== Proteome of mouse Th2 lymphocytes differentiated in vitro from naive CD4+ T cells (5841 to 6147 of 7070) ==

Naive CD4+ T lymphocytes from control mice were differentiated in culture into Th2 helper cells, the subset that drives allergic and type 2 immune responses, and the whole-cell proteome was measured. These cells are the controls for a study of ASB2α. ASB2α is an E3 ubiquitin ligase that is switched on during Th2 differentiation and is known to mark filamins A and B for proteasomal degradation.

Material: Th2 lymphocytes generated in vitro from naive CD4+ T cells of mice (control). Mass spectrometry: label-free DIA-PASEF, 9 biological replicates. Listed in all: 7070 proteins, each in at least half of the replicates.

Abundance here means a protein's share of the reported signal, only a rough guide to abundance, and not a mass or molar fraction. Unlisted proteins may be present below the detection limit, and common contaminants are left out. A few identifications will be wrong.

Lrrc14: 8 ppm; Ulk1: 8 ppm; Gpn1: 7.9 ppm; Cant1: 7.9 ppm; Kat2b: 7.9 ppm; Tmem41a: 7.9 ppm; Lcor: 7.9 ppm; Tigit: 7.9 ppm; Mms22l: 7.9 ppm; Rnaseh1: 7.9 ppm; Zeb1: 7.9 ppm; Ankrd10: 7.9 ppm; Akap1: 7.9 ppm; Map3k8: 7.9 ppm; Xdh: 7.9 ppm.
Pygo2: 7.9 ppm; Ccnd3: 7.9 ppm; Cbx6: 7.9 ppm; Rabggtb: 7.9 ppm; Ehd2: 7.9 ppm; Ctsw: 7.9 ppm; Nudt18: 7.9 ppm; Nsmce4a: 7.9 ppm; Itih5: 7.9 ppm; Plin2: 7.8 ppm; Slc39a10: 7.8 ppm; Bltp2: 7.8 ppm; Taf7: 7.8 ppm; Tbc1d22a: 7.8 ppm; Adprm: 7.8 ppm.
Gng5: 7.8 ppm; Vav2: 7.8 ppm; Setdb2: 7.8 ppm; Pde7a: 7.8 ppm; Gm4064: 7.8 ppm; Mindy2: 7.8 ppm; Esco1: 7.8 ppm; Myo5b: 7.8 ppm; Dync2h1: 7.8 ppm; Caskin2: 7.8 ppm; Mettl15: 7.8 ppm; Sphk2: 7.7 ppm; Dst: 7.7 ppm; Zfp809: 7.7 ppm; Elovl5: 7.7 ppm.
Fam118a: 7.7 ppm; Hacd2: 7.7 ppm; Gstt1: 7.7 ppm; Narf: 7.7 ppm; Alg10b: 7.7 ppm; Mon1a: 7.7 ppm; Dffb: 7.7 ppm; Golga1: 7.7 ppm; Stard7: 7.7 ppm; Pex12: 7.6 ppm; Ptpn3: 7.6 ppm; Vps37b: 7.6 ppm; Mef2a: 7.6 ppm; Gstcd: 7.6 ppm; Agpat1: 7.6 ppm.
Crbn: 7.6 ppm; P2rx4: 7.6 ppm; Lama5: 7.6 ppm; Akt1s1: 7.6 ppm; Nfix: 7.6 ppm; Gen1: 7.6 ppm; Aasdhppt: 7.6 ppm; Rfxap: 7.6 ppm; Tank: 7.6 ppm; Sdf2: 7.6 ppm; Ube2a: 7.6 ppm; Znhit2: 7.6 ppm; Muc13: 7.5 ppm; Ccr5: 7.5 ppm; Mpc1: 7.5 ppm.
Dot1l: 7.5 ppm; Lsm5: 7.5 ppm; Ankrd39: 7.5 ppm; Socs2: 7.5 ppm; Suds3: 7.5 ppm; Prkci: 7.5 ppm; Ttl: 7.5 ppm; Tmem115: 7.5 ppm; Gem: 7.5 ppm; Rusc1: 7.5 ppm; Pomgnt1: 7.5 ppm; Slc9a9: 7.4 ppm; Zc3h10: 7.4 ppm; Nr2c2ap: 7.4 ppm; Zfyve1: 7.4 ppm.
Fbxo33: 7.4 ppm; Maco1: 7.4 ppm; Pkmyt1: 7.4 ppm; Itga3: 7.4 ppm; Tmem134: 7.4 ppm; Slc25a25: 7.4 ppm; Edem3: 7.4 ppm; Tmem237: 7.4 ppm; Setd6: 7.4 ppm; Zfp266: 7.4 ppm; Nek1: 7.3 ppm; Ralgps2: 7.3 ppm; Orai1: 7.3 ppm; Atxn7l1: 7.3 ppm; Rpp40: 7.3 ppm.
Cd226: 7.3 ppm; Abl2: 7.3 ppm; Mocos: 7.3 ppm; Spc24: 7.3 ppm; Ubap1: 7.3 ppm; Ifngr1: 7.3 ppm; Setd7: 7.3 ppm; Slc9a3r2: 7.3 ppm; Serinc1: 7.3 ppm; Eif4ebp2: 7.3 ppm; Xaf1: 7.3 ppm; Bscl2: 7.3 ppm; Irf7: 7.3 ppm; Kif18a: 7.2 ppm; Chmp2b: 7.2 ppm.
Hps6: 7.2 ppm; Hps3: 7.2 ppm; Ercc5: 7.2 ppm; Myb: 7.2 ppm; Adam15: 7.2 ppm; Tmem181a: 7.2 ppm; Piezo1: 7.2 ppm; Sesn2: 7.2 ppm; Rybp: 7.2 ppm; Tsen15: 7.2 ppm; Q8C708 (Transmembrane protein C16orf54 homolog): 7.2 ppm; Dtl: 7.2 ppm; Slc15a4: 7.2 ppm; Atp11c: 7.2 ppm; Dmac1: 7.1 ppm.
Ptbp2: 7.1 ppm; Zscan21: 7.1 ppm; Slc20a1: 7.1 ppm; 6030458C11Rik: 7.1 ppm; Med26: 7.1 ppm; Mcph1: 7.1 ppm; Gpcpd1: 7.1 ppm; Ttc17: 7.1 ppm; Rmdn3: 7.1 ppm; Cacul1: 7.1 ppm; Sorl1: 7.1 ppm; Tada3: 7.1 ppm; Isg15: 7.1 ppm; Mtm1: 7.1 ppm; Q8C3W1 (Uncharacterized protein C1orf198 homolog): 7.1 ppm.
Dip2a: 7.1 ppm; Gatb: 7 ppm; Exd2: 7 ppm; Sidt1: 7 ppm; Spred2: 7 ppm; Cyp4f16: 7 ppm; Zbtb17: 7 ppm; Rex1bd: 7 ppm; Uevld: 7 ppm; Gm45785: 7 ppm; Mrpl4: 7 ppm; Klhl11: 7 ppm; Zfp808: 7 ppm; Pigb: 7 ppm; Bloc1s4: 7 ppm.
Evi5: 7 ppm; Sla: 7 ppm; Adat1: 7 ppm; Il3ra: 7 ppm; Osbp2: 7 ppm; Asxl2: 7 ppm; Ppfibp1: 7 ppm; Bspry: 6.9 ppm; Zfpm1: 6.9 ppm; Ggact: 6.9 ppm; Ice1: 6.9 ppm; Kctd17: 6.9 ppm; Med25: 6.9 ppm; Ccdc174: 6.9 ppm; Calcrl: 6.9 ppm.
Zfp53: 6.9 ppm; Zfand5: 6.9 ppm; Camkk1: 6.9 ppm; Sdhaf1: 6.9 ppm; Lef1: 6.9 ppm; Ccdc82: 6.9 ppm; Mllt6: 6.9 ppm; S100a10: 6.9 ppm; Zfp36: 6.9 ppm; Q149G0 (UPF0561 protein C2orf68 homolog): 6.9 ppm; D3Ertd751e: 6.9 ppm; Dtnbp1: 6.8 ppm; Mkrn1: 6.8 ppm; Zfp7: 6.8 ppm; Sft2d3: 6.8 ppm.
Derl2: 6.8 ppm; Fscn1: 6.8 ppm; Mtcl2: 6.8 ppm; Neil1: 6.8 ppm; Neu3: 6.8 ppm; Ccr7: 6.8 ppm; Fcer1g: 6.8 ppm; Mtatp8: 6.8 ppm; Rbm47: 6.8 ppm; Rmi2: 6.8 ppm; Ppic: 6.7 ppm; Bloc1s5: 6.7 ppm; Mast2: 6.7 ppm; Usp37: 6.7 ppm; Syce2: 6.7 ppm.
Tspan13: 6.7 ppm; Phyh: 6.7 ppm; Rad51b: 6.7 ppm; Nudt1: 6.7 ppm; Brms1: 6.7 ppm; Clk4: 6.7 ppm; Stil: 6.7 ppm; Dgke: 6.7 ppm; Rcor3: 6.7 ppm; Nlrc5: 6.7 ppm; Mbd4: 6.7 ppm; Praf2: 6.7 ppm; Arid3b: 6.7 ppm; Adck1: 6.7 ppm; 9930021J03Rik: 6.7 ppm.
Rfk: 6.7 ppm; Chek2: 6.7 ppm; Ppp2r3c: 6.7 ppm; Slc39a6: 6.6 ppm; Fbxl20: 6.6 ppm; Fam210b: 6.6 ppm; Slfn5: 6.6 ppm; Mllt1: 6.6 ppm; Gpr107: 6.6 ppm; Clk2: 6.6 ppm; Depdc5: 6.6 ppm; Fastkd5: 6.6 ppm; Katna1: 6.6 ppm; C1galt1: 6.6 ppm; Dcp2: 6.6 ppm.
Rp2: 6.6 ppm; Mrrf: 6.6 ppm; Slc25a30: 6.5 ppm; Ppm1j: 6.5 ppm; Ski: 6.5 ppm; Ptprj: 6.5 ppm; Ankrd49: 6.5 ppm; Supt20: 6.5 ppm; Mical3: 6.5 ppm; Zfp740: 6.5 ppm; Crtc2: 6.5 ppm; Phc2: 6.5 ppm; Tfdp1: 6.5 ppm; Akap8l: 6.5 ppm; Pacc1: 6.5 ppm.
Gns: 6.5 ppm; Optn: 6.5 ppm; Zzz3: 6.5 ppm; Frem1: 6.5 ppm; Polr1f: 6.4 ppm; Irf6: 6.4 ppm; Scnm1: 6.4 ppm; Fem1b: 6.4 ppm; Polr2j: 6.4 ppm; Acp2: 6.4 ppm; Serinc3: 6.4 ppm; Zfp219: 6.4 ppm; Nbr1: 6.4 ppm; Zmym1: 6.4 ppm; 1700012A03Rik: 6.4 ppm.
Rasa4: 6.4 ppm; Dcaf15: 6.4 ppm; Slco4a1: 6.4 ppm; Ppp1r13b: 6.3 ppm; Stk11: 6.3 ppm; Tmem260: 6.3 ppm; Chrac1: 6.3 ppm; Msl3: 6.3 ppm; Gramd1b: 6.3 ppm; Vps8: 6.3 ppm; Bcl2l14: 6.3 ppm; Wdcp: 6.3 ppm; Lsm7: 6.3 ppm; Tmem39b: 6.3 ppm; Hmg20a: 6.3 ppm.
B3galt4: 6.3 ppm; Smyd3: 6.3 ppm; Zfyve26: 6.2 ppm; Nudt16: 6.2 ppm; Cers6: 6.2 ppm; Mtg1: 6.2 ppm; Lsm1: 6.2 ppm; Rab23: 6.2 ppm; Zdhhc18: 6.2 ppm; Polm: 6.2 ppm; Mief1: 6.2 ppm; Trbv15: 6.2 ppm; Snx25: 6.2 ppm; Bfar: 6.2 ppm; Gpbp1l1: 6.2 ppm.
Zfp444: 6.2 ppm; Smyd4: 6.2 ppm; Maged2: 6.2 ppm; Ptgir: 6.2 ppm; Herpud2: 6.2 ppm; Depdc1b: 6.2 ppm; Shpk: 6.1 ppm.